## GFER (Sulfhydryl oxidase) in Sus scrofa

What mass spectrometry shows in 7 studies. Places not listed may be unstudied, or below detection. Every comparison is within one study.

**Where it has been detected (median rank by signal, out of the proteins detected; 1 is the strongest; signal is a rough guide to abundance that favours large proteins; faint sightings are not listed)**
sperm — rank 590 of 1700 (1 study)
longissimus dorsi muscle — rank 1600 of 5100 (1 study)
heart left ventricle — rank 1500 of 3500 (1 study)
anterior pituitary cells — rank 3400 of 6400 (1 study)
cerebral cortex — rank 3200 of 4600 (1 study)
liver — rank 3800 of 5600 (1 study)
pancreatic ductal organoids — rank 4600 of 8300 (1 study)

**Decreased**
6 months vs 0 months old, large-body Lijiang pigs, in longissimus dorsi muscle of large-body Lijiang pigs: 2-fold (n=3)